## Trypanosoma cruzi TCDM_06362 – F5/8 type C domain-containing protein

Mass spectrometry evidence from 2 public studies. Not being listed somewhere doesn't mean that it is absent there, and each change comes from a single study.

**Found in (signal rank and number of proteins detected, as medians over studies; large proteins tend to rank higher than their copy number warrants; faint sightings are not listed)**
- cultured cells — no. 2300 of 3500 (2 studies, 2200 to 2400)

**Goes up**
- metacyclic trypomastigotes vs epimastigotes [Trypanosoma cruzi Sylvio X10 metacyclic trypomastigotes purified from culture vs Trypanosoma cruzi Sylvio X10 epimastigotes from axenic culture]: 1.6-fold (n=4)
- cell-derived trypomastigotes vs epimastigotes [Trypanosoma cruzi Sylvio X10 cell culture-derived trypomastigotes from infected H9-C2 cardiomyocyte cultures vs Trypanosoma cruzi Sylvio X10 epimastigotes from axenic culture]: 1.6-fold (n=4)